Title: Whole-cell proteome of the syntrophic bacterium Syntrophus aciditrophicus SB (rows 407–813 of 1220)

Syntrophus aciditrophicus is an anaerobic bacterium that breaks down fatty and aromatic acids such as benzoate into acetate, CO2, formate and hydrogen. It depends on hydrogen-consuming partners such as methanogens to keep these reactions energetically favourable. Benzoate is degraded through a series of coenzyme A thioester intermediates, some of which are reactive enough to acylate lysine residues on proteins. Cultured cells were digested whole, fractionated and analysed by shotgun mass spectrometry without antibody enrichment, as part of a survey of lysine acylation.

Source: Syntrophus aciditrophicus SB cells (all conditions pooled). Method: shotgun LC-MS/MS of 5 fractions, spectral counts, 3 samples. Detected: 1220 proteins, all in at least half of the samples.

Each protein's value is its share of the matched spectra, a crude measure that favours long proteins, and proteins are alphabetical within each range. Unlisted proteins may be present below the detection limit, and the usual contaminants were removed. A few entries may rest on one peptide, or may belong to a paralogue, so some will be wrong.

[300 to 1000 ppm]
argF (Ornithine carbamoyltransferase)
aroA (3-phosphoshikimate 1-carboxyvinyltransferase)
aroC (Chorismate synthase)
aroK (Shikimate kinase)
asd (Aspartate-semialdehyde dehydrogenase)
atpC (ATP synthase epsilon chain)
atpF1 (ATP synthase subunit b 1)
clpP (ATP-dependent Clp protease proteolytic subunit)
clpX (ATP-dependent Clp protease ATP-binding subunit ClpX)
coaX (Type III pantothenate kinase)
dacA (Diadenylate cyclase)
ddl (D-alanine--D-alanine ligase)
def (Peptide deformylase)
dnaA (Chromosomal replication initiator protein DnaA)
dnaG (DNA primase)
efp (Elongation factor P)
engB (Probable GTP-binding protein EngB)
fdhD (Protein FdhD)
folD (Bifunctional protein FolD)
frr (Ribosome-recycling factor)
ftsY (Signal recognition particle receptor FtsY)
fusA1 (Elongation factor G 1)
gatA (Glutamyl-tRNA(Gln) amidotransferase subunit A)
gatB2 (Aspartyl/glutamyl-tRNA(Asn/Gln) amidotransferase subunit B 2)
glmM (Phosphoglucosamine mutase)
gltX1 (Glutamate--tRNA ligase 1)
groES (Co-chaperonin GroES)
hemL (Glutamate-1-semialdehyde 2,1-aminomutase)
hisF (Imidazole glycerol phosphate synthase subunit HisF)
hisS (Histidine--tRNA ligase)
hslV (ATP-dependent protease subunit HslV)
htpX (Protease HtpX homolog)
infA (Translation initiation factor IF-1)
infC (Translation initiation factor IF-3)
leuC (3-isopropylmalate dehydratase large subunit)
lpxA (Acyl-[acyl-carrier-protein]--UDP-N-acetylglucosamine O-acyltransferase)
lpxD (UDP-3-O-acylglucosamine N-acyltransferase)
minC (Probable septum site-determining protein MinC)
minE (Cell division topological specificity factor)
moaC (Cyclic pyranopterin monophosphate synthase)
msbA (ATP-dependent lipid A-core flippase)
mscL (Large-conductance mechanosensitive channel)
murA (UDP-N-acetylglucosamine 1-carboxyvinyltransferase)
murF (UDP-N-acetylmuramoyl-tripeptide--D-alanyl-D-alanine ligase)
murG (UDP-N-acetylglucosamine--N-acetylmuramyl-(pentapeptide) pyrophosphoryl-undecaprenol N-acetylglucosamine transferase)
mutS (DNA mismatch repair protein MutS)
nadD (Probable nicotinate-nucleotide adenylyltransferase)
nadE (Glutamine-dependent NAD(+) synthetase)
panD (Aspartate 1-decarboxylase)
pcm (Protein-L-isoaspartate O-methyltransferase)
pdxS (Pyridoxal 5'-phosphate synthase subunit PdxS)
prfA (Peptide chain release factor 1)
purC (Phosphoribosylaminoimidazole-succinocarboxamide synthase)
purD (Phosphoribosylamine--glycine ligase)
purE (N5-carboxyaminoimidazole ribonucleotide mutase)
purM (Phosphoribosylformylglycinamidine cyclo-ligase)
pyrB (Aspartate carbamoyltransferase catalytic subunit)
pyrC (Dihydroorotase)
pyrD (Dihydroorotate dehydrogenase)
pyrF (Orotidine 5'-phosphate decarboxylase)
pyrG (CTP synthase)
queC (7-cyano-7-deazaguanine synthase)
rplV (Large ribosomal subunit protein uL22)
rpmC (Large ribosomal subunit protein uL29)
rpoZ (DNA-directed RNA polymerase subunit omega)
rpsF (30S ribosomal protein S6)
rpsH (Small ribosomal subunit protein uS8)
rpsI (30S ribosomal protein S9)
rpsO (Small ribosomal subunit protein uS15)
rpsP (Small ribosomal subunit protein bS16)
rpsR (Small ribosomal subunit protein bS18)
rpsS (Small ribosomal subunit protein uS19)
rpsT (Small ribosomal subunit protein bS20)
rsfS (Ribosomal silencing factor RsfS)
secE (Protein translocase subunit SecE)
secF (Protein-export membrane protein SecF)
smpB (SsrA-binding protein)
SYNAS_07390 (Probable transcriptional regulatory protein SYNAS_07390)
SYN_00004 (Hypothetical cytosolic protein)
SYN_00007 (Transcriptional regulator with a HTH domain)
SYN_00010 (ATPase)
SYN_00019 (Cold shock DNA-binding domain)
SYN_00021 (Alcohol dehydrogenase, class IV)
SYN_00042 (Sir2 family protein)
SYN_00048 (Hypothetical cytosolic protein)
SYN_00050 (Hypothetical membrane protein)
SYN_00060 (Phosphate-specific transport system accessory protein PhoU)
SYN_00061 (Phosphate regulon sensor protein)
SYN_00073 (Hypothetical cytosolic protein)
SYN_00074 (MEMO1 family protein SYN_00074)
SYN_00084 (Multimeric flavodoxin)
SYN_00099 (Two-component response regulator)
SYN_00143 (Rhodanese-related sulfurtransferase)
SYN_00157 (Pyruvate:ferredoxin oxidoreductase gamma subunit)
SYN_00167 (GTPase, probable translation factor)
SYN_00185 (TolQ protein)
SYN_00192 (Tetratricopeptide repeat family protein)
SYN_00205 (Phosphate transport regulator)
SYN_00226 (Signal transduction histidine kinase)
SYN_00237 (Hypothetical exported protein)
SYN_00253 (S-adenosylmethionine synthetase)
SYN_00266 (Molybdopterin molybdenumtransferase)
SYN_00269 (ABC-type molybdate transport system, periplasmic component)
SYN_00298 (Glycogen phosphorylase)
SYN_00315 (Hydrolase)
SYN_00316 (D-lactate dehydrogenase (cytochrome))
SYN_00317 (Predicted DNA-binding protein with PD1-like DNA-binding motif)
SYN_00318 (Zn-dependent hydrolases, including glyoxylases)
SYN_00323 (Zinc metalloprotease)
SYN_00329 (ATP-dependent protease subunit)
SYN_00357 (Predicted alternative thymidylate synthase)
SYN_00363 (Glutamate synthase)
SYN_00369 (Benzoyl-CoA reductase/2-hydroxyglutaryl-CoA dehydratase subunit, BcrC/BadD/HgdB)
SYN_00371 (Activator of D-2-hydroxyacyl-CoA dehydratase)
SYN_00414 (Permease)
SYN_00476 (Putative nickel insertion protein)
SYN_00479 (Biotin carboxyl carrier protein of glutaconyl-CoA decarboxylase)
SYN_00503 (Hypothetical cytosolic protein)
SYN_00519 (Hypothetical membrane protein)
SYN_00522 (Phosphoribosylformylglycinamidine synthase)
SYN_00531 (UDP-glucuronate decarboxylase)
SYN_00590 (Two-component system response regulator)
SYN_00604 (Formate dehydrogenase iron-sulfur subunit)
SYN_00605 (Formate dehydrogenase, cytochrome b subunit)
SYN_00613 (Hypothetical membrane protein)
SYN_00621 (Phosphoglycerate mutase)
SYN_00623 (Nicotinamide mononucleotide adenylyltransferase)
SYN_00632 (Formate dehydrogenase, cytochrome b subunit)
SYN_00639 (RNA polymerase sigma factor)
SYN_00647 (Acetyl-CoA synthetase)
SYN_00653 (Phosphate butyryltransferase)
SYN_00679 (Lipase)
SYN_00708 (UPF0109 protein SYN_00708)
SYN_00753 (Hypothetical cytosolic protein)
SYN_00759 (GatB/yqey domain protein)
SYN_00766 (UPF0109 protein SYN_00766)
SYN_00775 (Two-component response regulator)
SYN_00780 (Chain length determinant protein, Wzz-like protein)
SYN_00807 (Hypothetical cytosolic protein)
SYN_00814 (Tfp pilus assembly protein, major pilin)
SYN_00842 (Uridylate kinase)
SYN_00844 (Molybdate-binding protein domain)
SYN_00855 (Tetratricopeptide repeat protein)
SYN_00866 (Hypothetical exported protein)
SYN_00882 (Signal transduction histidine kinase)
SYN_00896 (DNA polymerase III subunit alpha)
SYN_00903 (N-acetylmuramoyl-L-alanine amidase)
SYN_00923 (Lipoprotein releasing system, permease component)
SYN_00925 (Single-stranded DNA-binding protein)
SYN_00946 (ABC transporter ATP-binding protein)
SYN_00954 (ABC-type metal ion transport system, periplasmic component)
SYN_00998 (Coproporphyrinogen oxidase (NAD))
SYN_01002 (Phosphoglycerate mutase)
SYN_01009 (Calcium-transporting ATPase)
SYN_01010 (Type I secretion outer membrane protein)
SYN_01042 (Molybdenum transport regulatory protein, lysR family)
SYN_01068 (Transporter)
SYN_01093 (Response regulator containing CheY-like receiver, AAA-type ATPase, and DNA-binding domains)
SYN_01125 (UDP-glucose 4-epimerase)
SYN_01159 (Alcohol dehydrogenase)
SYN_01168 (Fe-S oxidoreductase)
SYN_01169 (Predicted acetyltransferase)
SYN_01171 (Hypothetical cytosolic protein)
SYN_01173 (Radical SAM superfamily protein)
SYN_01179 (Dinitrogenase iron-molybdenum cofactor protein)
SYN_01181 (Transcriptional regulator with sigma 54 interaction domain)
SYN_01184 (Pyruvoyl-dependent arginine decarboxylase)
SYN_01186 (Iron-sulfur cluster and nucleotide-binding protein)
SYN_01187 (Iron-sulfur cluster and nucleotide-binding protein)
SYN_01191 (Transcriptional regulator with sigma 54 interaction domain)
SYN_01193 (Hypothetical cytosolic protein)
SYN_01198 (Indolepyruvate oxidoreductase subunit)
SYN_01208 (Magnesium and cobalt efflux protein)
SYN_01216 (Potassium channel protein)
SYN_01263 (ABC-type transport system involved in resistance to organic solvents, ATPase component)
SYN_01267 (Hypothetical exported protein)
SYN_01278 (Stress-induced protein)
SYN_01282 (23S rRNA Gm2251 methyltransferase)
SYN_01304 (Hypothetical membrane protein)
SYN_01311 (Hypothetical membrane protein)
SYN_01335 (Dj-1/pfpI family protein)
SYN_01402 (Hypothetical membrane protein)
SYN_01404 (General secretion pathway protein E)
SYN_01434 (Na+-translocating decarboxylase, beta subunit)
SYN_01439 (Thioredoxin reductase)
SYN_01448 (Thymidylate kinase)
SYN_01488 (Flp/fap pilin component)
SYN_01493 (Hypothetical exported protein)
SYN_01496 (Flp pilus assembly protein, ATPase)
SYN_01505 (von Willebrand factor type A domain protein)
SYN_01516 (Hypothetical exported protein)
SYN_01527 (Signal peptidase I)
SYN_01569 (Outer membrane protein)
SYN_01577 (Pyruvoyl-dependent arginine decarboxylase (PvlArgDC))
SYN_01582 (Hypothetical exported protein)
SYN_01583 (Hypothetical exported protein)
SYN_01628 (Glutamine synthetase)
SYN_01652 (Xaa-pro aminopeptidase)
SYN_01668 (FAD:protein FMN transferase)
SYN_01688 (Hypothetical membrane protein)
SYN_01696 (3-oxoacyl-reductase)
SYN_01697 (3-hydroxydecanoyl-[acyl-carrier-protein] dehydratase)
SYN_01700 (Malonyl CoA-acyl carrier protein transacylase)
SYN_01702 (Response regulator with sigma 54 interaction domain)
SYN_01724 (Integration host factor subunit alpha)
SYN_01729 (Phosphoenolpyruvate-protein phosphotransferase)
SYN_01757 (Hypothetical membrane protein)
SYN_01774 (Pili assembly protein)
SYN_01775 (Pili assembly protein)
SYN_01778 (Hypothetical cytosolic protein)
SYN_01832 (Hypothetical cytosolic protein)
SYN_01917 (Spore germination protein)
SYN_01922 (Hypothetical cytosolic protein)
SYN_01987 (Glycerol-3-phosphate dehydrogenase)
SYN_01993 (Periplasmic component of efflux system)
SYN_02014 (Hypothetical cytosolic protein)
SYN_02029 (RNA 2',3'-cyclic phosphodiesterase)
SYN_02050 (Beta sliding clamp)
SYN_02080 (Phosphate butyryltransferase)
SYN_02126 (Cysteine desulfurase)
SYN_02127 (3-oxoacyl-reductase)
SYN_02128 (Acyl-CoA dehydrogenase, long-chain specific)
SYN_02133 (ThiH protein)
SYN_02139 (NADH-quinone oxidoreductase chain F)
SYN_02140 (Oxalate/formate antiporter)
SYN_02179 (Membrane-bound serine protease)
SYN_02199 (Zn-dependent protease with chaperone function)
SYN_02208 (Ferrous iron transport protein B)
SYN_02216 (Hypothetical exported protein)
SYN_02220 (NAD/FAD binding domain, oxidoreductase)
SYN_02245 (Hypothetical cytosolic protein)
SYN_02246 (Hypothetical cytosolic protein)
SYN_02247 (Hypothetical cytosolic protein)
SYN_02248 (CRISPR type III-B/RAMP module-associated protein Cmr5)
SYN_02250 (Hypothetical cytosolic protein)
SYN_02256 (Phospho-2-dehydro-3-deoxyheptonate aldolase)
SYN_02268 (Radical SAM superfamily protein)
SYN_02272 (Uroporphyrin-III C-methyltransferase / uroporphyrinogen-III synthase)
SYN_02331 (Hypothetical cytosolic protein)
SYN_02332 (Hypothetical cytosolic protein)
SYN_02375 (Hypothetical membrane protein)
SYN_02383 (Phosphoenolpyruvate synthase)
SYN_02475 (Hypothetical cytosolic protein)
SYN_02506 (Hypothetical membrane protein)
SYN_02530 (Two-component response regulator)
SYN_02573 (Hypothetical cytosolic protein)
SYN_02616 (Nitrite reductase (cytochrome)
SYN_02618 (Trk system potassium uptake protein)
SYN_02628 (Alpha,alpha-trehalose-phosphate synthase (UDP-forming))
SYN_02631 (Hypothetical membrane protein)
SYN_02670 (UDP-N-acetylglucosamine 4,6-dehydratase / UDP-D-quinovosamine 4-dehydrogenase)
SYN_02671 (Pleiotrophic regulatory protein)
SYN_02709 (Hydroxyacylglutathione hydrolase W)
SYN_02714 (Signal transduction histidine kinase involved in nitrogen metabolism regulation)
SYN_02755 (Transcriptional regulator containing an HTH domain)
SYN_02758 (Quinolinate synthase)
SYN_02760 (Mg(2+) transport ATPase, P-type)
SYN_02788 (Oxygen-independent coproporphyrinogen III oxidase, Fe-S oxidoreductase)
SYN_02793 (Metal-dependent phosphohydrolase)
SYN_02857 (Tryptophanyl-tRNA synthetase)
SYN_02867 (ABC transporter system permease involved in Fe-S cluster assembly)
SYN_02871 (Gamma-carboxymuconolactone decarboxylase)
SYN_02878 (Acetyl-CoA synthetase / acetyltransferase (GNAT) family protein)
SYN_02917 (FAD-dependent dehydrogenase)
SYN_02957 (Hypothetical membrane protein)
SYN_02978 (Calcineurin-like phosphoesterase)
SYN_03031 (Tyrosine-protein kinase)
SYN_03047 (Hypothetical cytosolic protein)
SYN_03080 (Hypothetical membrane protein)
SYN_03124 (Hypothetical cytosolic protein)
SYN_03131 (Phosphatidylethanolamine-binding protein)
SYN_03133 (Hypothetical cytosolic protein)
SYN_03154 (Branched-chain amino acid aminotransferase)
SYN_03155 (Branched-chain amino acid aminotransferase)
SYN_03198 (Signal peptide peptidase)
SYN_03204 (Sec-independent protein translocase protein)
SYN_03321 (Hypothetical membrane protein)
SYN_03353 (Xanthine-guanine phosphoribosyltransferase)
SYN_03522 (Anaerobic ribonucleoside-triphosphate reductase)
SYN_03717 (Hypothetical cytosolic protein)
SYN_03735 (Hypothetical exported protein)
SYN_03817 (Hypothetical membrane protein)
thiG (Thiazole synthase)
topA (DNA topoisomerase 1)
trpC (Indole-3-glycerol phosphate synthase)
truA (tRNA pseudouridine synthase A)
xerD (Tyrosine recombinase XerD)

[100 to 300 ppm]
bioB (Biotin synthase)
cheB1 (Protein-glutamate methylesterase/protein-glutamine glutaminase 1)
fcl (GDP-L-fucose synthase)
fhs (Formate--tetrahydrofolate ligase)
fur (Ferric uptake regulation protein)
gltX2 (Glutamate--tRNA ligase 2)
hemA (Glutamyl-tRNA reductase)
hflX (GTPase HflX)
ispG (4-hydroxy-3-methylbut-2-en-1-yl diphosphate synthase (flavodoxin))
lptD (LPS-assembly protein LptD)
mfd (Transcription-repair-coupling factor)
mtnA (Methylthioribose-1-phosphate isomerase)
murE (UDP-N-acetylmuramoyl-L-alanyl-D-glutamate--2,6-diaminopimelate ligase)
nnrE (Multifunctional fusion protein)
nusG (Transcription termination/antitermination protein NusG)
panC (Pantothenate synthetase)
polA (DNA polymerase I)
prmA (Ribosomal protein L11 methyltransferase)
pyrK (Dihydroorotate dehydrogenase B (NAD(+)), electron transfer subunit)
rnfD (Ion-translocating oxidoreductase complex subunit D)
rpsJ (Small ribosomal subunit protein uS10)
rsmI (Ribosomal RNA small subunit methyltransferase I)
speE (Polyamine aminopropyltransferase)
SYNAS_02210 (Cyclohexane-1-carbonyl-CoA dehydrogenase)
SYN_00012 (Hypothetical cytosolic protein)
SYN_00041 (Nucleoside triphosphate pyrophosphohydrolase)
SYN_00153 (NADH:ubiquinone oxidoreductase 24 kD subunit NuoE)
SYN_00156 (Pyruvate:ferredoxin oxidoreductase delta subunit)
SYN_00176 (Methylenetetrahydrofolate reductase)
SYN_00186 (TolR protein)
SYN_00200 (Exonuclease)
SYN_00221 (Predicted N6-adenine-specific DNA methylase)
SYN_00228 (Histidine kinase)
SYN_00230 (Response regulator receiver domain and a sigma factor phosphatase domain)
SYN_00239 (Type I secretion outer membrane protein)
SYN_00285 (Membrane fusion protein)
SYN_00314 (Universal stress protein family)
SYN_00367 (Sulfate transport ATP-binding protein)
SYN_00386 (Phosphate transport regulator)
SYN_00418 (Hypothetical membrane protein)
SYN_00431 (Chemotaxis protein)
SYN_00471 (Arabinose-5-phosphate isomerase)
SYN_00478 (Carbon-nitrogen hydrolase family protein)
SYN_00591 (Thioredoxin peroxidase)
SYN_00601 (HypE-like hydrogenase expression/formation protein)
SYN_00648 (Exported lipoprotein)
SYN_00666 (Outer membrane lipoprotein Blc)
SYN_00720 (Exported Fe-S-cluster-containing protein)
SYN_00736 (Outer membrane protein slp)
SYN_00779 (Tyrosine-protein kinase)
SYN_00782 (Periplasmic protein involved in polysaccharide export)
SYN_00813 (Hypothetical membrane protein)
SYN_00840 (Hypothetical cytosolic protein)
SYN_00841 (Hypothetical cytosolic protein)
SYN_00872 (Calcium-transporting ATPase)
SYN_00879 (Glycogen synthase /glycogen phosphorylase)
SYN_00915 (Zinc metalloprotease)
SYN_00927 (Hypothetical membrane protein)
SYN_00955 (ABC-type Mn/Zn transport system ATPase component)
SYN_00973 (Sigma-54 dependent transcriptional regulator)
SYN_00999 (Lipoprotein)
SYN_01119 (Hypothetical cytosolic protein)
SYN_01154 (Hypothetical cytosolic protein)
SYN_01157 (Small heat shock protein)
SYN_01172 (Co/Zn/Cd cation transporter)
SYN_01200 (Formate/nitrite transporter family protein)
SYN_01204 (Chain length determinant protein, Wzz-like protein)
SYN_01265 (Toluene tolerance protein)
SYN_01266 (Surface lipoprotein)
SYN_01315 (Hypothetical cytosolic protein)
SYN_01420 (Hypothetical cytosolic protein)
SYN_01474 (Flagellar FliJ protein)
SYN_01506 (ATPase)
SYN_01507 (ATPase)
SYN_01616 (Hypothetical exported protein)
SYN_01713 (Acetolactate synthase)
SYN_01755 (Hypothetical cytosolic protein)
SYN_01848 (Adenine-specific DNA methylase containing a zn-ribbon)
SYN_01850 (Hypothetical cytosolic protein)
SYN_01916 (DNA integration/recombination/inversion protein)
SYN_01929 (ATP-dependent RNA helicase)
SYN_01948 (Riboflavin biosynthesis protein)
SYN_01953 (Response regulator with a HTH DNA-binding domain)
SYN_01978 (ABC transporter ATP-binding protein)
SYN_02000 (Hypothetical cytosolic protein)
SYN_02019 (Integration host factor subunit alpha)
SYN_02023 (Endopeptidase)
SYN_02041 (Hypothetical cytosolic protein)
SYN_02056 (DegT/dnrJ/eryC1/strS aminotransferase family protein)
SYN_02070 (ABC transporter permease protein)
SYN_02125 (Nitrogen fixation protein NifU)
SYN_02150 (Hypothetical cytosolic protein)
SYN_02159 (Hypothetical membrane protein)
SYN_02192 (HD-superfamily hydrolase)
SYN_02221 (Nickel-dependent hydrogenase, small chain)
SYN_02234 (Hypothetical cytosolic protein)
SYN_02252 (Hypothetical cytosolic protein)
SYN_02266 (Radical SAM superfamily protein)
SYN_02301 (Mu-like prophage Flumu G protein)
SYN_02341 (Pentapeptide repeat protein)
SYN_02404 (Outer membrane protein (DUF490))
SYN_02462 (Protein CyaE)
SYN_02526 (Malate/L-lactate dehydrogenase)
SYN_02541 (Membrane spanning protein ribonuclease BN-like family)
SYN_02626 (Lipopolysaccharide N-acetylglucosaminyltransferase)
SYN_02629 (Mechanosensitive ion channel)
SYN_02662 (Alpha-L-glycero-D-manno-heptose alpha-1,3-glucosyltransferase)
SYN_02751 (Hypothetical membrane protein)
SYN_02774 (Hypothetical cytosolic protein)
SYN_02778 (Dihydropteroate synthase)
SYN_02815 (Peptidoglycan hydrolase)
SYN_02856 (Pseudouridine synthase)
SYN_02864 (Hypothetical cytosolic protein)
SYN_02872 (Methylenetetrahydrofolate reductase)
SYN_03123 (ATPases involved in chromosome partitioning)
SYN_03202 (Superoxide dismutase)
SYN_03861 (Heterodisulfide reductase, subunit A)
tatA (Sec-independent protein translocase protein TatA)
tsaD (tRNA N6-adenosine threonylcarbamoyltransferase)
yajC (Sec translocon accessory complex subunit YajC)